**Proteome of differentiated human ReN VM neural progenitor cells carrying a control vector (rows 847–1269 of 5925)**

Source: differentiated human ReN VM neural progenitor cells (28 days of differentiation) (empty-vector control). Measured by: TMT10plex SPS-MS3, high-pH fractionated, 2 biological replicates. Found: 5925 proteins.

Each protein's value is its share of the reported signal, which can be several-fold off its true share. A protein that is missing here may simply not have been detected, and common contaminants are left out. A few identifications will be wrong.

Calcyclin-binding protein (CACYBP): 240 ppm; RNA-binding protein 14 (RBM14): 240 ppm; Gamma-enolase (ENO2): 240 ppm; Copine-1 (CPNE1): 240 ppm; Thioredoxin-related transmembrane protein 1 (TMX1): 240 ppm; Talin-2 (TLN2): 240 ppm; Signal recognition particle receptor subunit beta (SRPRB): 240 ppm; Mitochondrial inner membrane m-AAA protease component AFG3L2 (AFG3L2): 240 ppm; Phenylalanine--tRNA ligase beta subunit (FARSB): 240 ppm; Serine/threonine-protein phosphatase 2A 55 kDa regulatory subunit B alpha isoform (PPP2R2A): 240 ppm; Sodium/potassium-transporting ATPase subunit beta-1 (ATP1B1): 240 ppm; Alpha-internexin (INA): 240 ppm; Glycerol-3-phosphate dehydrogenase 1-like protein (GPD1L): 240 ppm; PRA1 family protein 2 (PRAF2): 240 ppm; Protein enabled homolog (ENAH): 240 ppm; Palmitoyl-protein thioesterase ABHD10, mitochondrial (ABHD10): 240 ppm; PRA1 family protein 3 (ARL6IP5): 240 ppm; Proteasome subunit alpha type-6 (PSMA6): 240 ppm; CD166 antigen (ALCAM): 240 ppm; Spliceosome associated factor 3, U4/U6 recycling protein (SART3): 240 ppm; Heterogeneous nuclear ribonucleoprotein L (HNRNPL): 240 ppm; Reticulon-3 (RTN3): 240 ppm; Serine/arginine-rich splicing factor 5 (SRSF5): 240 ppm.
Diphosphoinositol polyphosphate phosphohydrolase 1 (NUDT3): 230 ppm; Ubiquitin carboxyl-terminal hydrolase 9X (USP9X): 230 ppm; Pre-mRNA-processing factor 6 (PRPF6): 230 ppm; Golgi membrane protein 1 (GOLM1): 230 ppm; Rab3 GTPase-activating protein non-catalytic subunit (RAB3GAP2): 230 ppm; Aspartyl/asparaginyl beta-hydroxylase (ASPH): 230 ppm; CCR4-NOT transcription complex subunit 1 (CNOT1): 230 ppm; Pyruvate dehydrogenase protein X component, mitochondrial (PDHX): 230 ppm; Nck-associated protein 1 (NCKAP1): 230 ppm; Cation-independent mannose-6-phosphate receptor (IGF2R): 230 ppm; Small ribosomal subunit protein uS8 (RPS15A): 230 ppm; Uridine 5'-monophosphate synthase (UMPS): 230 ppm; CD44 antigen (CD44): 230 ppm; Transgelin-3 (TAGLN3): 230 ppm; Peptidyl-prolyl cis-trans isomerase-like 1 (PPIL1): 230 ppm; Glutathione S-transferase Mu 3 (GSTM3): 230 ppm; ADP-ribosylation factor-like protein 3 (ARL3): 230 ppm; AP-1 complex subunit gamma-1 (AP1G1): 230 ppm; Mitochondrial import receptor subunit TOM40 homolog (TOMM40): 230 ppm; Glutathione peroxidase 1 (GPX1): 230 ppm; Prefoldin subunit 1 (PFDN1): 230 ppm; Tubulin--tyrosine ligase-like protein 12 (TTLL12): 230 ppm; Fatty acid CoA ligase Acsl3 (ACSL3): 230 ppm.
Cullin-4B (CUL4B): 230 ppm; CAAX prenyl protease 1 homolog (ZMPSTE24): 230 ppm; Glutathione S-transferase LANCL1 (LANCL1): 230 ppm; UDP-N-acetylglucosamine--peptide N-acetylglucosaminyltransferase 110 kDa subunit (OGT): 230 ppm; Coatomer subunit gamma-2 (COPG2): 230 ppm; Plexin-B1 (PLXNB1): 230 ppm; Prolyl endopeptidase (PREP): 230 ppm; Nuclear pore complex protein Nup98-Nup96 (NUP98): 230 ppm; Vesicle-trafficking protein SEC22b (SEC22B): 230 ppm; Glutathione S-transferase Mu 2 (GSTM2): 230 ppm; Phosphatidylinositol transfer protein beta isoform (PITPNB): 230 ppm; Elongation factor 1-delta (EEF1D): 230 ppm; Gamma-glutamylcyclotransferase (GGCT): 230 ppm; Protein NDRG2 (NDRG2): 230 ppm; Peptidyl-prolyl cis-trans isomerase E (PPIE): 230 ppm; 6-phosphogluconolactonase (PGLS): 230 ppm; Lysosomal acid glucosylceramidase (GBA1): 230 ppm; Ran GTPase-activating protein 1 (RANGAP1): 230 ppm; Early endosome antigen 1 (EEA1): 230 ppm; Hepatic and glial cell adhesion molecule (HEPACAM): 220 ppm; RNA transcription, translation and transport factor protein (RTRAF): 220 ppm; C-terminal-binding protein 2 (CTBP2): 220 ppm; NEDD8-activating enzyme E1 regulatory subunit (NAE1): 220 ppm.
Protein LSM12 (LSM12): 220 ppm; Ubiquitin-conjugating enzyme E2 variant 1 (UBE2V1): 220 ppm; Ras-related protein Rab-6A (RAB6A): 220 ppm; Protein ERGIC-53 (LMAN1): 220 ppm; Protein FAM162A (FAM162A): 220 ppm; Acylamino-acid-releasing enzyme (APEH): 220 ppm; Serine/threonine-protein kinase PAK 2 (PAK2): 220 ppm; Cytochrome c oxidase assembly factor 3 homolog, mitochondrial (COA3): 220 ppm; ADP-ribosylation factor-like protein 8A (ARL8A): 220 ppm; NADH dehydrogenase [ubiquinone] 1 beta subcomplex subunit 6 (NDUFB6): 220 ppm; Neuroplastin (NPTN): 220 ppm; Monofunctional C1-tetrahydrofolate synthase, mitochondrial (MTHFD1L): 220 ppm; Probable ATP-dependent RNA helicase DDX46 (DDX46): 220 ppm; Microtubule-associated protein 1 light chain 3 beta 2 (MAP1LC3B2): 220 ppm; Programmed cell death protein 4 (PDCD4): 220 ppm; Sortilin (SORT1): 220 ppm; Eukaryotic translation initiation factor 4E (EIF4E): 220 ppm; Protein transport protein Sec61 subunit beta (SEC61B): 220 ppm; Tubulin polymerization-promoting protein family member 3 (TPPP3): 220 ppm; Dolichyl-diphosphooligosaccharide--protein glycosyltransferase 48 kDa subunit (DDOST): 220 ppm; Small acidic protein (SMAP): 220 ppm; Reticulon-1 (RTN1): 220 ppm; Tropomyosin alpha-3 chain (TPM3): 220 ppm.
Ornithine aminotransferase, mitochondrial (OAT): 220 ppm; Protein SET (SET): 220 ppm; KH domain-containing, RNA-binding, signal transduction-associated protein 1 (KHDRBS1): 220 ppm; Cofilin-2 (CFL2): 220 ppm; Actin-related protein 2/3 complex subunit 1A (ARPC1A): 220 ppm; Propionyl-CoA carboxylase alpha chain, mitochondrial (PCCA): 220 ppm; Histamine N-methyltransferase (HNMT): 220 ppm; Nuclear pore complex protein Nup133 (NUP133): 220 ppm; Golgin subfamily B member 1 (GOLGB1): 220 ppm; Sodium- and chloride-dependent glycine transporter 1 (SLC6A9): 220 ppm; Small nuclear ribonucleoprotein-associated proteins B and B' (SNRPB): 210 ppm; NADPH:adrenodoxin oxidoreductase, mitochondrial (FDXR): 210 ppm; Very-long-chain (3R)-3-hydroxyacyl-CoA dehydratase 3 (HACD3): 210 ppm; Ras-related protein Rab-5A (RAB5A): 210 ppm; N-alpha-acetyltransferase 15, NatA auxiliary subunit (NAA15): 210 ppm; Saccharopine dehydrogenase-like oxidoreductase (SCCPDH): 210 ppm; DnaJ homolog subfamily A member 2 (DNAJA2): 210 ppm; Phytanoyl-CoA hydroxylase-interacting protein-like (PHYHIPL): 210 ppm; Eukaryotic translation initiation factor 3 subunit H (EIF3H): 210 ppm; Gem-associated protein 5 (GEMIN5): 210 ppm; SPARC (SPARC): 210 ppm; Peptidyl-prolyl cis-trans isomerase FKBP2 (FKBP2): 210 ppm; UV excision repair protein RAD23 homolog B (RAD23B): 210 ppm.
Guanine nucleotide-binding protein G(i) subunit alpha-3 (GNAI3): 210 ppm; Neurochondrin (NCDN): 210 ppm; Signal recognition particle 9 kDa protein (SRP9): 210 ppm; Phosphatidylinositol 3,4,5-trisphosphate-dependent Rac exchanger 1 protein (PREX1): 210 ppm; Coronin-1C (CORO1C): 210 ppm; S-formylglutathione hydrolase (ESD): 210 ppm; Acyl-coenzyme A thioesterase 13 (ACOT13): 210 ppm; Membrane-associated progesterone receptor component 2 (PGRMC2): 210 ppm; Importin subunit alpha-4 (KPNA3): 210 ppm; Heat shock 70 kDa protein 4L (HSPA4L): 210 ppm; Eukaryotic translation initiation factor 2 subunit 2 (EIF2S2): 210 ppm; Lipid droplet-regulating VLDL assembly factor AUP1 (AUP1): 210 ppm; Isovaleryl-CoA dehydrogenase, mitochondrial (IVD): 210 ppm; CXXC motif containing zinc binding protein (CZIB): 210 ppm; ATP-binding cassette sub-family E member 1 (ABCE1): 210 ppm; Laminin subunit alpha-5 (LAMA5): 210 ppm; RUS family member 1 (RUSF1): 210 ppm; Alpha-ketoglutarate-dependent dioxygenase FTO (FTO): 210 ppm; CD151 antigen (CD151): 210 ppm; Thymidylate kinase (DTYMK): 210 ppm; TAR DNA-binding protein 43 (TARDBP): 210 ppm; Protein tweety homolog 1 (TTYH1): 210 ppm; 2-oxoglutarate dehydrogenase complex component E1 (OGDH): 210 ppm.
ADP-ribose glycohydrolase MACROD1 (MACROD1): 210 ppm; Proteasome subunit alpha type-7 (PSMA7): 210 ppm; Nuclear pore complex protein Nup93 (NUP93): 210 ppm; Pyrroline-5-carboxylate reductase 1, mitochondrial (PYCR1): 210 ppm; DnaJ homolog subfamily B member 1 (DNAJB1): 210 ppm; RNA cytosine C(5)-methyltransferase NSUN2 (NSUN2): 210 ppm; Mitochondrial fission 1 protein (FIS1): 210 ppm; Tubulin gamma-1 chain (TUBG1): 210 ppm; Actin-like protein 6A (ACTL6A): 210 ppm; 26S proteasome non-ATPase regulatory subunit 8 (PSMD8): 210 ppm; Apoptosis inhibitor 5 (API5): 210 ppm; Scaffold protein ILK (ILK): 210 ppm; Glycerol-3-phosphate dehydrogenase, mitochondrial (GPD2): 210 ppm; Alanine aminotransferase 2 (GPT2): 210 ppm; Small ribosomal subunit protein eS27 (RPS27): 210 ppm; Thimet oligopeptidase (THOP1): 210 ppm; Ceramide synthase 1 (CERS1): 210 ppm; NADH dehydrogenase [ubiquinone] 1 alpha subcomplex subunit 6 (NDUFA6): 210 ppm; Signal peptidase complex catalytic subunit SEC11C (SEC11C): 210 ppm; PAT complex subunit CCDC47 (CCDC47): 210 ppm; Nuclear pore complex protein Nup205 (NUP205): 210 ppm; Alpha-crystallin B chain (CRYAB): 210 ppm; Exocyst complex component 1 (EXOC1): 200 ppm.
Protein SGT1 homolog (SUGT1): 200 ppm; Ras-related protein Rab-9A (RAB9A): 200 ppm; Hsp90 co-chaperone Cdc37 (CDC37): 200 ppm; Protein FAM50A (FAM50A): 200 ppm; Serine--tRNA ligase, mitochondrial (SARS2): 200 ppm; Phosphoserine phosphatase (PSPH): 200 ppm; Ephrin type-B receptor 2 (EPHB2): 200 ppm; GTPase NRas (NRAS): 200 ppm; High mobility group protein B2 (HMGB2): 200 ppm; Thymocyte nuclear protein 1 (THYN1): 200 ppm; Alpha-adducin (ADD1): 200 ppm; High mobility group protein B3 (HMGB3): 200 ppm; Porphobilinogen deaminase (HMBS): 200 ppm; Dolichol-phosphate mannosyltransferase subunit 3 (DPM3): 200 ppm; ADP-ribosylation factor 6 (ARF6): 200 ppm; Ubiquitin-like modifier-activating enzyme 6 (UBA6): 200 ppm; Phosphopentomutase (PGM2): 200 ppm; Large ribosomal subunit protein eL36 (RPL36): 200 ppm; DNA replication licensing factor MCM4 (MCM4): 200 ppm; Neuromodulin (GAP43): 200 ppm; Protein FAM98B (FAM98B): 200 ppm; Glutamine--fructose-6-phosphate aminotransferase [isomerizing] 1 (GFPT1): 200 ppm; Rho guanine nucleotide exchange factor 6 (ARHGEF6): 200 ppm.
Sorting nexin-1 (SNX1): 200 ppm; NADH dehydrogenase [ubiquinone] 1 alpha subcomplex subunit 11 (NDUFA11): 200 ppm; Large ribosomal subunit protein bL20m (MRPL20): 200 ppm; Polypeptide N-acetylgalactosaminyltransferase 2 (GALNT2): 200 ppm; V-type proton ATPase subunit B, brain isoform (ATP6V1B2): 200 ppm; Eukaryotic translation initiation factor 3 subunit K (EIF3K): 200 ppm; Serine/threonine-protein phosphatase 2A 56 kDa regulatory subunit delta isoform (PPP2R5D): 200 ppm; Nuclear ubiquitous casein and cyclin-dependent kinase substrate 1 (NUCKS1): 200 ppm; Importin subunit alpha-3 (KPNA4): 200 ppm; Tropomyosin beta chain (TPM2): 200 ppm; Spectrin beta chain, non-erythrocytic 2 (SPTBN2): 200 ppm; NADH dehydrogenase [ubiquinone] iron-sulfur protein 2, mitochondrial (NDUFS2): 200 ppm; Myelin expression factor 2 (MYEF2): 200 ppm; Translocon-associated protein subunit delta (SSR4): 200 ppm; Endophilin-A2 (SH3GL1): 200 ppm; Catenin delta-1 (CTNND1): 200 ppm; Protein transport protein Sec24C (SEC24C): 200 ppm; Thioredoxin reductase 2, mitochondrial (TXNRD2): 200 ppm; Thioredoxin domain-containing protein 12 (TXNDC12): 200 ppm; Actin-related protein 2 (ACTR2): 190 ppm; Eukaryotic translation initiation factor 3 subunit M (EIF3M): 190 ppm; Protein kinase C and casein kinase substrate in neurons protein 2 (PACSIN2): 190 ppm; Acyl carrier protein, mitochondrial (NDUFAB1): 190 ppm.
Heterogeneous nuclear ribonucleoprotein D-like (HNRNPDL): 190 ppm; Glucosamine-6-phosphate deaminase 1 (GNPDA1): 190 ppm; Transmembrane 9 superfamily member 3 (TM9SF3): 190 ppm; Actin-related protein 2/3 complex subunit 4 (ARPC4): 190 ppm; Protein LYRIC (MTDH): 190 ppm; m-AAA protease-interacting protein 1, mitochondrial (MAIP1): 190 ppm; Eukaryotic translation initiation factor 2 subunit 3 (EIF2S3): 190 ppm; EH domain-containing protein 1 (EHD1): 190 ppm; 26S proteasome non-ATPase regulatory subunit 10 (PSMD10): 190 ppm; Large ribosomal subunit protein eL38 (RPL38): 190 ppm; Glyoxylate reductase/hydroxypyruvate reductase (GRHPR): 190 ppm; Sodium/potassium-transporting ATPase subunit beta-2 (ATP1B2): 190 ppm; Small ribosomal subunit protein uS12m (MRPS12): 190 ppm; 17S U2 SnRNP complex component HTATSF1 (HTATSF1): 190 ppm; NADH dehydrogenase [ubiquinone] 1 beta subcomplex subunit 4 (NDUFB4): 190 ppm; Protein-L-isoaspartate(D-aspartate) O-methyltransferase (PCMT1): 190 ppm; ELAV-like protein 1 (ELAVL1): 190 ppm; Signal recognition particle 14 kDa protein (SRP14): 190 ppm; Melanoma-associated antigen D2 (MAGED2): 190 ppm; ATP synthase F(1) complex subunit delta, mitochondrial (ATP5F1D): 190 ppm; NADH dehydrogenase [ubiquinone] iron-sulfur protein 8, mitochondrial (NDUFS8): 190 ppm; Cytoplasmic dynein 1 light intermediate chain 2 (DYNC1LI2): 190 ppm; GTPase KRas (KRAS): 190 ppm.
Prefoldin subunit 3 (VBP1): 190 ppm; Eukaryotic initiation factor 4A-II (EIF4A2): 190 ppm; Exosome complex component RRP40 (EXOSC3): 190 ppm; Stearoyl-CoA desaturase (SCD): 190 ppm; Hepatoma-derived growth factor-related protein 2 (HDGFL2): 190 ppm; Coronin-1B (CORO1B): 190 ppm; Ubiquilin-1 (UBQLN1): 190 ppm; RNA-binding protein Musashi homolog 2 (MSI2): 190 ppm; Glucose-6-phosphate 1-dehydrogenase (G6PD): 190 ppm; Mitochondrial 2-oxoglutarate/malate carrier protein (SLC25A11): 190 ppm; AP-3 complex subunit beta-1 (AP3B1): 190 ppm; Ubiquitin-conjugating enzyme E2 K (UBE2K): 190 ppm; General transcription factor IIF subunit 2 (GTF2F2): 190 ppm; Eukaryotic translation initiation factor 1A, Y-chromosomal (EIF1AY): 190 ppm; SH3 domain-binding glutamic acid-rich-like protein 3 (SH3BGRL3): 190 ppm; Histone H1.10 (H1-10): 190 ppm; LRP chaperone MESD (MESD): 190 ppm; Putative peptidyl-tRNA hydrolase PTRHD1 (PTRHD1): 190 ppm; Bcl-2-like protein 13 (BCL2L13): 190 ppm; Dolichyl-diphosphooligosaccharide--protein glycosyltransferase subunit STT3A (STT3A): 190 ppm; Serine/arginine-rich splicing factor 11 (SRSF11): 190 ppm; Surfeit locus protein 4 (SURF4): 190 ppm; Ras-related protein Rab-13 (RAB13): 190 ppm.
Histone H2B type 1-L (H2BC13): 190 ppm; Poly(rC)-binding protein 3 (PCBP3): 190 ppm; NADH dehydrogenase [ubiquinone] 1 beta subcomplex subunit 3 (NDUFB3): 190 ppm; Translocation protein SEC63 homolog (SEC63): 190 ppm; Endoplasmic reticulum-Golgi intermediate compartment protein 1 (ERGIC1): 190 ppm; Low-density lipoprotein receptor-related protein 2 (LRP2): 190 ppm; Oxaloacetate tautomerase FAHD1, mitochondrial (FAHD1): 190 ppm; Transmembrane 9 superfamily member 2 (TM9SF2): 190 ppm; Small nuclear ribonucleoprotein Sm D2 (SNRPD2): 180 ppm; Small ribosomal subunit protein uS5m (MRPS5): 180 ppm; Heterogeneous nuclear ribonucleoprotein U-like protein 2 (HNRNPUL2): 180 ppm; NADH-cytochrome b5 reductase 3 (CYB5R3): 180 ppm; Tubulin-specific chaperone D (TBCD): 180 ppm; Serine dehydratase-like (SDSL): 180 ppm; Heterogeneous nuclear ribonucleoprotein A1 (HNRNPA1): 180 ppm; Protein phosphatase 1A (PPM1A): 180 ppm; Large ribosomal subunit protein uL11m (MRPL11): 180 ppm; Large ribosomal subunit protein eL21 (RPL21): 180 ppm; Transportin-3 (TNPO3): 180 ppm; 5'-3' exonuclease PLD3 (PLD3): 180 ppm; Leukocyte surface antigen CD47 (CD47): 180 ppm; Sodium/potassium-transporting ATPase subunit beta-3 (ATP1B3): 180 ppm; Signal transducer and activator of transcription 3 (STAT3): 180 ppm.
Non-POU domain-containing octamer-binding protein (NONO): 180 ppm; Regulator of microtubule dynamics protein 3 (RMDN3): 180 ppm; Sorting nexin-3 (SNX3): 180 ppm; Exportin-T (XPOT): 180 ppm; Ras-related protein Rab-5C (RAB5C): 180 ppm; Prostaglandin reductase 2 (PTGR2): 180 ppm; Peroxiredoxin-4 (PRDX4): 180 ppm; C-terminal-binding protein 1 (CTBP1): 180 ppm; Heterogeneous nuclear ribonucleoprotein A3 (HNRNPA3): 180 ppm; Armadillo repeat-containing protein 1 (ARMC1): 180 ppm; Macrophage migration inhibitory factor (MIF): 180 ppm; 3'(2'),5'-bisphosphate nucleotidase 1 (BPNT1): 180 ppm; Dihydropteridine reductase (QDPR): 180 ppm; Eukaryotic translation initiation factor 5B (EIF5B): 180 ppm; Signal peptidase complex subunit 1 (SPCS1): 180 ppm; Heterogeneous nuclear ribonucleoprotein A0 (HNRNPA0): 180 ppm; Diablo IAP-binding mitochondrial protein (DIABLO): 180 ppm; Rho guanine nucleotide exchange factor 2 (ARHGEF2): 180 ppm; Coronin-2B (CORO2B): 180 ppm; Branched-chain-amino-acid aminotransferase, cytosolic (BCAT1): 180 ppm; Quinone oxidoreductase PIG3 (TP53I3): 180 ppm; AMP deaminase 2 (AMPD2): 180 ppm; ATP-dependent clpX-like chaperone, mitochondrial (CLPX): 180 ppm.
Large ribosomal subunit protein mL48 (MRPL48): 180 ppm; ADP/ATP translocase 3 (SLC25A6): 180 ppm; Guanine nucleotide-binding protein subunit alpha-11 (GNA11): 180 ppm; Caprin-1 (CAPRIN1): 180 ppm; WD repeat-containing protein 18 (WDR18): 180 ppm; AP-3 complex subunit delta-1 (AP3D1): 180 ppm; NAD(+) hydrolase SARM1 (SARM1): 180 ppm; Transmembrane protein 41B (TMEM41B): 180 ppm; Alpha-parvin (PARVA): 180 ppm; U6 snRNA-associated Sm-like protein LSm6 (LSM6): 180 ppm; NADH dehydrogenase [ubiquinone] 1 alpha subcomplex subunit 8 (NDUFA8): 180 ppm; DNA mismatch repair protein Msh2 (MSH2): 180 ppm; Phospholipid hydroperoxide glutathione peroxidase GPX4 (GPX4): 180 ppm; Casein kinase II subunit alpha' (CSNK2A2): 180 ppm; Ubiquitin thioesterase OTUB1 (OTUB1): 180 ppm; Exosome complex component RRP41 (EXOSC4): 180 ppm; COP9 signalosome complex subunit 4 (COPS4): 180 ppm; Spermidine synthase (SRM): 180 ppm; Transmembrane emp24 domain-containing protein 5 (TMED5): 180 ppm; Protein transport protein Sec23A (SEC23A): 180 ppm; Proteasome subunit beta type-6 (PSMB6): 170 ppm; Excitatory amino acid transporter 1 (SLC1A3): 170 ppm; C-Jun-amino-terminal kinase-interacting protein 4 (SPAG9): 170 ppm.
Mitotic spindle assembly checkpoint protein MAD1 (MAD1L1): 170 ppm; Sec1 family domain-containing protein 1 (SCFD1): 170 ppm; Lysophosphatidylcholine acyltransferase 1 (LPCAT1): 170 ppm; Dolichyl-diphosphooligosaccharide--protein glycosyltransferase subunit MAGT1 (MAGT1): 170 ppm; Cytosolic purine 5'-nucleotidase (NT5C2): 170 ppm; Eukaryotic translation initiation factor 3 subunit F (EIF3F): 170 ppm; Thioredoxin-like protein 1 (TXNL1): 170 ppm; Small ribosomal subunit protein mS22 (MRPS22): 170 ppm; NADH dehydrogenase [ubiquinone] 1 alpha subcomplex subunit 5 (NDUFA5): 170 ppm; Sorting nexin-2 (SNX2): 170 ppm; Dynactin subunit 5 (DCTN5): 170 ppm; Phosphatidate cytidylyltransferase 2 (CDS2): 170 ppm; Gamma-soluble NSF attachment protein (NAPG): 170 ppm; Peptidyl-prolyl cis-trans isomerase FKBP3 (FKBP3): 170 ppm; Enolase-phosphatase E1 (ENOPH1): 170 ppm; CCA tRNA nucleotidyltransferase 1, mitochondrial (TRNT1): 170 ppm; Transcription elongation factor A protein 1 (TCEA1): 170 ppm; Mitochondrial import receptor subunit TOM20 homolog (TOMM20): 170 ppm; GTP-binding protein Rheb (RHEB): 170 ppm; 2-hydroxyacyl-CoA lyase 2 (ILVBL): 170 ppm; Proteasome activator complex subunit 3 (PSME3): 170 ppm; Phosphatidylserine synthase 1 (PTDSS1): 170 ppm; COP9 signalosome complex subunit 2 (COPS2): 170 ppm.
Serine/arginine-rich splicing factor 4 (SRSF4): 170 ppm; E3 ubiquitin-protein ligase synoviolin (SYVN1): 170 ppm; Prostaglandin E synthase 2 (PTGES2): 170 ppm; Protein PRRC1 (PRRC1): 170 ppm; NADH dehydrogenase [ubiquinone] 1 alpha subcomplex subunit 3 (NDUFA3): 170 ppm; Prostaglandin E synthase 3 (PTGES3): 170 ppm; Aspartate aminotransferase, cytoplasmic (GOT1): 170 ppm; Hepatocyte growth factor-regulated tyrosine kinase substrate (HGS): 170 ppm; Peroxiredoxin-5, mitochondrial (PRDX5): 170 ppm; U6 snRNA-associated Sm-like protein LSm8 (LSM8): 170 ppm; NADH-cytochrome b5 reductase 1 (CYB5R1): 170 ppm; Inactive hydroxysteroid dehydrogenase-like protein 1 (HSDL1): 170 ppm; COP9 signalosome complex subunit 1 (GPS1): 170 ppm; Cysteine and histidine-rich domain-containing protein 1 (CHORDC1): 170 ppm; Exportin-5 (XPO5): 170 ppm; Bcl-2-associated transcription factor 1 (BCLAF1): 170 ppm; Dephospho-CoA kinase domain-containing protein (DCAKD): 170 ppm; Thioredoxin domain-containing protein 17 (TXNDC17): 170 ppm; V-type proton ATPase subunit D (ATP6V1D): 170 ppm; ATP synthase F(0) complex subunit f, mitochondrial (ATP5MF): 170 ppm; Eukaryotic translation initiation factor 3 subunit E (EIF3E): 170 ppm; Signal peptidase complex subunit 3 (SPCS3): 170 ppm; Dystonin (DST): 170 ppm.
Elongation factor 1-alpha 2 (EEF1A2): 170 ppm; 45 kDa calcium-binding protein (SDF4): 170 ppm; RNA-binding protein Musashi homolog 1 (MSI1): 170 ppm; Lysocardiolipin acyltransferase 1 (LCLAT1): 170 ppm; Proteasome adapter and scaffold protein ECM29 (ECPAS): 170 ppm; Glutathione reductase, mitochondrial (GSR): 170 ppm; Ragulator complex protein LAMTOR3 (LAMTOR3): 170 ppm; L-xylulose reductase (DCXR): 170 ppm; Insulin-like growth factor 2 mRNA-binding protein 3 (IGF2BP3): 170 ppm; Charged multivesicular body protein 4b (CHMP4B): 170 ppm; Septin-8 (SEPTIN8): 160 ppm; Squalene synthase (FDFT1): 160 ppm; E3 ubiquitin/ISG15 ligase TRIM25 (TRIM25): 160 ppm; Aminopeptidase B (RNPEP): 160 ppm; Replication protein A 70 kDa DNA-binding subunit (RPA1): 160 ppm; CYFIP-related Rac1 interactor B (CYRIB): 160 ppm; Large ribosomal subunit protein uL24m (MRPL24): 160 ppm; IST1 homolog (IST1): 160 ppm; Superkiller complex protein 3 (SKIC3): 160 ppm; Ethylmalonyl-CoA decarboxylase (ECHDC1): 160 ppm; Proteasome subunit alpha type-4 (PSMA4): 160 ppm; Tight junction protein 1 (TJP1): 160 ppm; Aflatoxin B1 aldehyde reductase member 2 (AKR7A2): 160 ppm.
Rho-associated protein kinase 2 (ROCK2): 160 ppm; MOB kinase activator 1B (MOB1B): 160 ppm; Serine/threonine-protein kinase mTOR (MTOR): 160 ppm; Secretory carrier-associated membrane protein 3 (SCAMP3): 160 ppm; Splicing factor 3B subunit 2 (SF3B2): 160 ppm; Protein disulfide-isomerase TMX3 (TMX3): 160 ppm; NADH dehydrogenase [ubiquinone] 1 beta subcomplex subunit 11, mitochondrial (NDUFB11): 160 ppm; Ferrochelatase, mitochondrial (FECH): 160 ppm; Corrinoid adenosyltransferase MMAB (MMAB): 160 ppm; Translocon-associated protein subunit alpha (SSR1): 160 ppm; Ephrin type-B receptor 3 (EPHB3): 160 ppm; Small ribosomal subunit protein mS35 (MRPS35): 160 ppm; Chloride channel CLIC-like protein 1 (CLCC1): 160 ppm; Signal recognition particle subunit SRP54 (SRP54): 160 ppm; SEC23-interacting protein (SEC23IP): 160 ppm; Ras-related protein Rap-1A (RAP1A): 160 ppm; Dolichol-phosphate mannosyltransferase subunit 1 (DPM1): 160 ppm; CD63 antigen (CD63): 160 ppm; Serine/threonine-protein kinase OSR1 (OXSR1): 160 ppm; Nicotinamide phosphoribosyltransferase (NAMPT): 160 ppm; Ganglioside-induced differentiation-associated protein 1 (GDAP1): 160 ppm; Thiol S-methyltransferase TMT1B (TMT1B): 160 ppm; Metastasis-associated protein MTA2 (MTA2): 160 ppm.
Peptidyl-tRNA hydrolase 2, mitochondrial (PTRH2): 160 ppm; 2-iminobutanoate/2-iminopropanoate deaminase (RIDA): 160 ppm; Transmembrane protein 87A (TMEM87A): 160 ppm; Charged multivesicular body protein 1a (CHMP1A): 160 ppm; Torsin-1A-interacting protein 1 (TOR1AIP1): 160 ppm; 3-ketoacyl-CoA thiolase, peroxisomal (ACAA1): 160 ppm; Secretory carrier-associated membrane protein 4 (SCAMP4): 160 ppm; Cadherin-2 (CDH2): 160 ppm; Sacsin (SACS): 160 ppm.